**Arabidopsis thaliana At5g03370 – acylphosphatase [AT5G03370]**

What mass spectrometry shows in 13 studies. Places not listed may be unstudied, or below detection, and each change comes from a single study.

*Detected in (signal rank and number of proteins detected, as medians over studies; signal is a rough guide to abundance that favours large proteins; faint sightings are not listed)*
- whole plant  rank 1900 of 7300 (2 studies)
- leaf  rank 2000 of 3200 (2 studies, 1900 to 2100)
- seedling  rank 3200 of 6100 (5 studies, 3100 to 4100)
- mature pollen  rank 2500 of 3700 (1 study)

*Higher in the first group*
- 24 h white light vs 0 h (etiolated) [whole seedlings of Arabidopsis thaliana Col-0 grown 3 days in the dark]: 1.9x (n=3)
- 48 h white light vs 0 h (etiolated) [whole seedlings of Arabidopsis thaliana Col-0 grown 3 days in the dark]: 3.4x (n=3)
- 72 h white light vs 0 h (etiolated) [whole seedlings of Arabidopsis thaliana Col-0 grown 3 days in the dark]: 10x (n=3)
- 96 h white light vs 0 h (etiolated) [whole seedlings of Arabidopsis thaliana Col-0 grown 3 days in the dark]: 10x (n=3)
- nitrogen starvation vs control with nitrogen, in atg7 knockout [Arabidopsis thaliana plants]: 1.7x (n=4)

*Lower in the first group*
- pNHP2 line vs wild type [leaves of 28-day-old Arabidopsis thaliana plants]: 1.5x (n=3)